== cwf4 (Pre-mRNA-splicing factor cwf4), Schizosaccharomyces pombe ==

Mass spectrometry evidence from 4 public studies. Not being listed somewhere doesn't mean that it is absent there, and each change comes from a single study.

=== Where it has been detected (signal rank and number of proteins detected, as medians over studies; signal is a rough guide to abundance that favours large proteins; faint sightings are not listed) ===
• cultured cells  #1600 of 2400 (3 studies, 1500 to 1900)

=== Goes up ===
• thiamine (6 h, slp1 repression) vs 0 h — fission yeast p41-nmt1:slp1 cells grown in EMM — 1.5-fold (n=4)

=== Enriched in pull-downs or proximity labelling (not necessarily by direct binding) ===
• Hap2-GFP pull-down vs untagged control — anti-GFP pull-downs from fission yeast cells — quantified only in Hap2-GFP bait (n=3)